PALLD Palladin in Homo sapiens (entries 1 to 261 of 1047)

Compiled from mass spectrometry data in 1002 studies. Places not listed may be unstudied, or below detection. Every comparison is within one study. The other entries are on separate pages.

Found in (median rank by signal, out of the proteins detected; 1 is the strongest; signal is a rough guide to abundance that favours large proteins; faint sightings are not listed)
- femoral artery: #50 of 3600 (1 study)
- myoblasts: #78 of 2700 (2 studies, 55 to 100)
- myoblasts (Homo sapiens with Zika virus): #100 of 3300 (1 study)
- colon submucosa/wall: #100 of 3000 (1 study)
- bone marrow-derived mesenchymal stromal cells: #48 of 650 (1 study)
- bone marrow mesenchymal stromal cells: #130 of 4800 (2 studies, 120 to 140)
- SaOS-2 cells: #160 of 7000 (1 study)
- cardiac fibroblasts: #110 of 3200 (2 studies, 100 to 120)
- dental pulp stem cells: #130 of 4400 (1 study)
- bone marrow stromal cells: #120 of 2800 (2 studies, 72 to 160)
- osteoblasts: #190 of 7100 (1 study)
- astrocytes (Homo sapiens with Severe acute respiratory syndrome coronavirus 2): #170 of 5600 (1 study)
- tumor: #190 of 6200 (1 study)
- iPSC-derived endothelial cells: #200 of 6700 (1 study)
- neuroepithelial stem cells: #150 of 3200 (1 study)
- cancer-associated fibroblasts: #220 of 6700 (2 studies, 65 to 380)
- pancreatic tumor: #250 of 8200 (2 studies, 220 to 270)
- pancreatic stroma: #120 of 2000 (1 study)
- aortic smooth muscle cells: #210 of 5300 (1 study)
- iPSC-derived astrocytes (Homo sapiens with JC polyomavirus): #260 of 7600 (1 study)
- astrocytes (Homo sapiens with Human immunodeficiency virus 1 with Severe acute respiratory syndrome coronavirus 2): #220 of 5600 (1 study)
- spleen: #180 of 3200 (1 study)
- thoracic aorta: #260 of 6800 (1 study)
- TIG-3 cells: #260 of 6700 (1 study)
- coronary artery smooth muscle cells: #200 of 3600 (2 studies, 150 to 240)
- bronchial epithelial cells (Homo sapiens with Severe acute respiratory syndrome-related coronavirus): #250 of 5400 (1 study)
- bronchial epithelial cells (Homo sapiens with Severe acute respiratory syndrome coronavirus 2): #250 of 5400 (1 study)
- umbilical artery: #77 of 500 (1 study)
- infrarenal aorta: #170 of 2300 (1 study)
- prostate: #180 of 2500 (5 studies, 120 to 3000)
- gastric tumor stroma: #140 of 1500 (1 study)
- ARPE-19 cells: #300 of 6600 (2 studies, 240 to 350)
- giant cell tumor of bone cells: #310 of 7000 (1 study)
- NCH82 cells: #190 of 2600 (1 study)
- luminal progenitor cells: #290 of 5800 (1 study)
- appendix: #180 of 2000 (1 study)
- kidney tubular epithelial cells: #390 of 9200 (1 study)
- MRC-5 cells (Homo sapiens with Simian adenovirus Y25 with Severe acute respiratory syndrome coronavirus 2): #320 of 5900 (1 study)
- astrocytes: #260 of 4000 (3 studies, 46 to 330)
- podocytes: #220 of 2700 (2 studies, 180 to 260)
- fibroblasts (Homo sapiens with Murine respirovirus): #370 of 7300 (1 study)
- HFFF2 cells: #360 of 6700 (1 study)
- SNU-423 cells: #360 of 6600 (1 study)
- glomeruli: #200 of 1900 (3 studies, 160 to 540)
- menstrual blood-derived mesenchymal stem cells: #160 of 1300 (1 study)
- meibomian gland carcinoma cells: #280 of 3800 (1 study)
- monocyte-derived mature dendritic cells: #290 of 3900 (1 study)
- mature monocyte-derived dendritic cells: #290 of 3800 (1 study)
- fibroblastic foci: #220 of 2000 (2 studies, 150 to 280)
- MRC-5 cells: #290 of 3500 (3 studies, 140 to 950)
- foreskin fibroblasts: #270 of 3000 (3 studies, 230 to 660)
- mature monocyte-derived dendritic cells (Homo sapiens with human herpesvirus 2): #310 of 3800 (1 study)
- iPSC-derived myoblasts: #390 of 5700 (1 study)
- monocyte-derived mature dendritic cells (Homo sapiens with Human alphaherpesvirus 1): #320 of 3900 (1 study)
- bone marrow stromal stem cells: #320 of 3700 (1 study)
- Caki-2 cells: #240 of 2100 (2 studies, 210 to 270)
- hepatic stellate cells: #430 of 6400 (1 study)
- monocyte-derived mature dendritic cells (Homo sapiens with Human alphaherpesvirus 2): #340 of 3900 (1 study)
- carotid atherosclerotic plaque: #300 of 3000 (2 studies, 150 to 450)
- lentoid bodies: #520 of 8700 (1 study)
- mature monocyte-derived dendritic cells (Homo sapiens with human herpesvirus 1): #350 of 3800 (1 study)
- nasal mucosa: #360 of 4000 (1 study)
- UPMM2 cells: #310 of 3000 (1 study)
- kidney tubules: #400 of 5000 (1 study)
- ERα-CALUX cells: #400 of 4700 (1 study)
- KGN cells: #370 of 4100 (3 studies, 160 to 590)
- seminal vesicle: #250 of 1800 (1 study)
- glomerulus: #220 of 1400 (5 studies, 140 to 390)
- A-498 cells: #440 of 5300 (2 studies, 340 to 540)
- left atrial appendage: #290 of 2200 (1 study)
- 1321N1 cells: #640 of 11000 (1 study)
- synovial fibroblasts: #400 of 4100 (2 studies, 310 to 480)
- urothelial cells: #540 of 7500 (1 study)
- UPMM3 cells: #360 of 3200 (1 study)
- embryoid bodies: #550 of 7200 (1 study)
- iPSC-derived astrocytes: #530 of 6800 (4 studies, 130 to 960)
- urothelial cells (Homo sapiens with BK polyomavirus): #570 of 7500 (1 study)
- trophectoderm stem cells: #380 of 3000 (1 study)
- LM3 cells: #500 of 5300 (1 study)
- WI-38 cells: #340 of 2500 (1 study)
- HFF-1 cells: #480 of 4700 (4 studies, 400 to 900)
- Hs 578T cells: #520 of 5600 (2 studies, 290 to 760)
- bone marrow mesenchymal progenitor cells: #410 of 3500 (1 study)
- HFFF-TERT fibroblasts: #580 of 6900 (2 studies, 330 to 830)
- left atrium: #510 of 5300 (1 study)
- bronchial epithelial cells: #430 of 3600 (2 studies, 190 to 660)
- esophagus: #560 of 5800 (3 studies, 310 to 760)
- myotubes: #370 of 2500 (3 studies, 65 to 440)
- HPNE cells: #520 of 4900 (1 study)
- dermal fibroblasts: #540 of 5300 (10 studies, middle half 340 to 870)
- DKFZ-BT66 cells: #570 of 5700 (1 study)
- hTERT RPE-1 cells: #640 of 7100 (3 studies, 360 to 880)
- urinary bladder: #420 of 3100 (2 studies, 200 to 640)
- mesenchymal stem cells: #520 of 4800 (4 studies, 100 to 670)
- gingival fibroblasts (Homo sapiens with Human alphaherpesvirus 1): #550 of 5200 (1 study)
- colon: #510 of 4300 (8 studies, middle half 260 to 760)
- oral squamous cell carcinoma tissue: #320 of 1700 (1 study)
- testis: #580 of 5700 (1 study)
- HFFF-TERT fibroblasts (Homo sapiens with Vaccinia virus): #650 of 6900 (2 studies, 360 to 940)
- HBEC3-KT cells: #540 of 4600 (1 study)
- mitral valve: #430 of 3000 (1 study)
- adipose-derived stem cells: #440 of 3100 (1 study)
- neural stem cells: #740 of 8400 (2 studies, 630 to 850)
- epithelium overlying fibroblastic foci: #410 of 2500 (1 study)
- skin fibroblasts: #520 of 4100 (7 studies, 180 to 840)
- limbal epithelial stem cells: #520 of 4100 (1 study)
- fibroblasts: #620 of 5700 (6 studies, 370 to 1700)
- low-grade serous ovarian carcinoma cell lines: #610 of 5500 (1 study)
- bone marrow mesenchymal stem cells: #530 of 4000 (3 studies, 480 to 830)
- iPSC-derived cardiac cells: #700 of 6800 (1 study)
- SK-N-SH cells (Homo sapiens with Severe acute respiratory syndrome coronavirus 2): #570 of 4600 (1 study)
- cortex-derived Silk-Ovarioids: #200 of 580 (1 study)
- AC16 cells (Homo sapiens with Severe acute respiratory syndrome coronavirus 2): #560 of 4400 (1 study)
- metastatic pancreatic ductal adenocarcinoma tumor: #710 of 7000 (1 study)
- valve interstitial cells: #750 of 7600 (1 study)
- uterosacral ligament: #260 of 870 (1 study)
- lung adenocarcinoma: #610 of 4800 (2 studies, 52 to 1200)
- A549 cells (Homo sapiens with Influenza B virus): #640 of 5300 (1 study)
- medulla-derived Silk-Ovarioids: #210 of 580 (1 study)
- glioma stem cells: #750 of 7000 (3 studies, 520 to 3200)
- breast tumor: #540 of 3700 (8 studies, middle half 430 to 1100)
- cardiac microtissue: #520 of 3300 (1 study)
- exocrine pancreas parenchyma: #450 of 2500 (1 study)
- HFFF-TERT fibroblasts (Homo sapiens with Human betaherpesvirus 5): #760 of 7000 (2 studies, 700 to 810)
- right atrium: #660 of 5200 (2 studies, 550 to 770)
- HFFF-TERT fibroblasts (Homo sapiens with human cytomegalovirus): #690 of 5800 (1 study)
- HFF-1 cells (Homo sapiens with Monkeypox virus): #500 of 3000 (1 study)
- arterial media: #240 of 670 (1 study)
- keratinocytes: #580 of 4000 (5 studies, 140 to 1000)
- BJ-5ta cells: #740 of 6400 (1 study)
- BeWo b30 cells: #590 of 4000 (1 study)
- U2OS cells: #660 of 5000 (19 studies, middle half 490 to 920)
- cytotrophoblast progenitor cells: #510 of 2900 (1 study)
- Tig120 fibroblasts: #570 of 3500 (1 study)
- left ventricle: #690 of 5000 (5 studies, 580 to 1300)
- mesangial cells: #810 of 6800 (1 study)
- SK-OV-3 cells: #680 of 4800 (3 studies, 570 to 1700)
- kidney tubulointerstitium: #810 of 6800 (1 study)
- liver spheroids: #760 of 5900 (1 study)
- myocardium: #530 of 2800 (1 study)
- olfactory neuroepithelial cells: #540 of 2900 (1 study)
- placental villi: #570 of 3200 (1 study)
- liver metastasis: #840 of 7000 (1 study)
- 786-O cells: #480 of 2200 (1 study)
- ovarian tumor: #880 of 7300 (3 studies, 430 to 1600)
- olfactory mucosa: #600 of 3300 (1 study)
- NCI-H1568 cells: #880 of 7200 (1 study)
- placental villi (Homo sapiens with Zika virus): #600 of 3200 (1 study)
- lung tumor: #730 of 4700 (5 studies, 330 to 850)
- A549 cells (Homo sapiens with Human adenovirus C serotype 5): #790 of 5600 (1 study)
- colorectal tumor: #680 of 4000 (5 studies, 310 to 1000)
- LN-18 cells: #510 of 2300 (1 study)
- heart left ventricle: #600 of 3100 (5 studies, 380 to 1100)
- endometrial stromal cells: #380 of 1300 (1 study)
- RPTEC/TERT1 cells: #680 of 4000 (1 study)
- Hep3B2.1-7 cells: #880 of 6600 (1 study)
- carotid artery: #510 of 2200 (1 study)
- HBLAK cells: #540 of 2400 (1 study)
- KURAMOCHI cells: #780 of 5100 (1 study)
- pancreatic neuroendocrine neoplasm: #920 of 7000 (1 study)
- UM-UC-3 cells: #710 of 4100 (2 studies, 370 to 1100)
- head and neck squamous cell carcinoma tumor: #1100 of 9200 (1 study)
- NCI-H1650 cells: #650 of 3300 (1 study)
- synovial membrane: #940 of 7000 (1 study)
- SNU-387 cells: #890 of 6300 (2 studies, 520 to 1300)
- NCI-H838 cells: #640 of 3100 (1 study)
- kidney cortex: #790 of 4600 (2 studies, 650 to 930)
- coronary artery: #350 of 880 (1 study)
- organotypic epidermis: #950 of 6700 (1 study)
- right atrial appendage: #740 of 3900 (1 study)
- MelJuSo cells: #960 of 6700 (1 study)
- SCC13 cells: #780 of 4400 (1 study)
- adrenal gland: #950 of 6300 (3 studies, 550 to 1500)
- lung: #660 of 3100 (11 studies, middle half 430 to 870)
- temporal artery: #780 of 4200 (1 study)
- OECM-1 cells: #990 of 6700 (1 study)
- ovarian carcinoma: #800 of 4400 (1 study)
- CHLA-266 cells: #640 of 2700 (1 study)
- N/TERT keratinocytes: #840 of 4700 (1 study)
- mammary epithelial and breast cancer cell lines: #800 of 4300 (1 study)
- iPSC-derived cardiomyocytes: #830 of 4600 (8 studies, middle half 500 to 1300)
- U251 cells: #910 of 5400 (3 studies, 590 to 920)
- oral squamous cell carcinoma: #840 of 4600 (1 study)
- 1BR3-hTERT cells: #1100 of 7400 (1 study)
- trophoblast stem cells: #890 of 5200 (2 studies, 500 to 1300)
- RERF-LC-KJ cells: #710 of 3300 (1 study)
- epidermis of skin equivalent: #760 of 3700 (1 study)
- MEL202 R625G-DEG cells: #1100 of 7900 (1 study)
- osteosarcoma cells: #1100 of 7100 (1 study)
- pericytes: #1000 of 6500 (1 study)
- HK-2 cells (Homo sapiens with Severe acute respiratory syndrome coronavirus 2): #830 of 4300 (1 study)
- ACHN cells: #740 of 3400 (1 study)
- thyroid gland: #810 of 4100 (2 studies, 810 to 820)
- cultured breast cell line: #1100 of 6900 (1 study)
- cardiac organoids: #940 of 5200 (2 studies, 660 to 1200)
- SUM159PT cells: #980 of 5600 (5 studies, 840 to 3100)
- NCI-H1975 cells: #980 of 5500 (2 studies, 740 to 1200)
- skin tumor: #1100 of 6500 (1 study)
- cholangiocytes: #1100 of 7500 (1 study)
- anus: #670 of 2600 (1 study)
- colon mucosa: #810 of 3700 (4 studies, 260 to 870)
- glioblastoma cells: #940 of 4800 (6 studies, 210 to 1500)
- occipital artery: #880 of 4200 (1 study)
- H4 cells: #970 of 5100 (1 study)
- HCT116 cells: #1000 of 5400 (30 studies, middle half 660 to 1300)
- HFE145 cells: #660 of 2400 (1 study)
- paraganglioma: #800 of 3500 (1 study)
- OKF6/TERT1 cells: #880 of 4100 (1 study)
- ovary: #820 of 3600 (2 studies, 370 to 1300)
- aortic valve: #850 of 3800 (1 study)
- testicular peritubular cells: #700 of 2600 (2 studies, 650 to 750)
- bile duct: #950 of 4600 (1 study)
- HFF-1 cells (Homo sapiens with Human betaherpesvirus 5): #990 of 5100 (1 study)
- A549-hACE2 cells (Homo sapiens with Severe acute respiratory syndrome coronavirus 2): #1100 of 6700 (1 study)
- A549 cells: #1100 of 6300 (27 studies, middle half 850 to 1600)
- LPS141 cells: #1200 of 6600 (1 study)
- dermal microvascular endothelial cells: #1100 of 6500 (1 study)
- skeletal muscle myotubes: #840 of 3400 (2 studies, 440 to 1200)
- HCA2 fibroblasts: #640 of 2000 (1 study)
- interventricular septum: #1100 of 5400 (1 study)
- WPMY-1 cells: #810 of 3100 (1 study)
- SKOV3-IP1 cells: #1200 of 6300 (1 study)
- ReN-derived astrocytes: #710 of 2300 (1 study)
- HUVEC: #1200 of 6300 (6 studies, 690 to 3000)
- glioblastoma stem cells: #800 of 2900 (2 studies, 330 to 1300)
- brown adipocytes: #830 of 3100 (1 study)
- left ventricle myocardium: #790 of 2700 (2 studies, 600 to 980)
- kidney: #850 of 3200 (7 studies, 560 to 1200)
- Hs 766T cells: #740 of 2400 (2 studies, 700 to 780)
- A549-hACE2 cells: #1200 of 6700 (1 study)
- hCMEC/D3 cells: #1100 of 5500 (2 studies, 910 to 1400)
- H4 neuroglioma cells: #910 of 3500 (1 study)
- MO3.13 cells: #790 of 2600 (2 studies, 560 to 1000)
- differentiated neurons: #880 of 3200 (1 study)
- RPE1 cells: #970 of 3800 (4 studies, 560 to 1900)
- SK-N-SH cells (Homo sapiens with Japanese encephalitis virus): #880 of 3200 (1 study)
- SK-N-SH cells (Homo sapiens with West Nile virus): #890 of 3200 (1 study)
- neural progenitor cells: #1200 of 5700 (5 studies, 850 to 3000)
- NIH:OVCAR-3 cells: #1100 of 4900 (1 study)
- GAMG cells: #1300 of 7000 (2 studies, 1200 to 1500)
- PANC-1 and stellate cell co-culture: #760 of 2200 (1 study)
- PNT1A cells: #1200 of 5300 (1 study)
- induced hepatocytes: #1200 of 5900 (1 study)
- SCaBER cells: #1200 of 5400 (1 study)
- midbrain organoids: #1300 of 6300 (1 study)
- placenta barrier model: #1400 of 7000 (1 study)
- meninges: #850 of 2800 (2 studies, 660 to 1000)
- soleus muscle: #970 of 3600 (1 study)
- stem cell-derived cardiomyocyte aggregates: #1000 of 4000 (1 study)
- pancreatic stellate cells: #840 of 2600 (2 studies, 200 to 1500)
- SK-N-SH cells: #960 of 3300 (1 study)
- iPSC-derived retinal pigment epithelium: #1400 of 7600 (1 study)
- AC16 cells: #1300 of 6500 (2 studies, 1200 to 1500)
- skeletal muscle: #910 of 3000 (9 studies, middle half 740 to 1400)
- transplanted colon organoids: #1100 of 4700 (1 study)
- colon cancer cells: #1300 of 6100 (1 study)
- tumor pericytes: #1300 of 5600 (1 study)
- pericytes (Homo sapiens with Human immunodeficiency virus 1 with Severe acute respiratory syndrome coronavirus 2): #1400 of 6500 (1 study)
- pericytes (Homo sapiens with Severe acute respiratory syndrome coronavirus 2): #1400 of 6500 (1 study)
- skin: #960 of 3200 (10 studies, middle half 880 to 1200)
- colon goblet cells: #1400 of 6800 (1 study)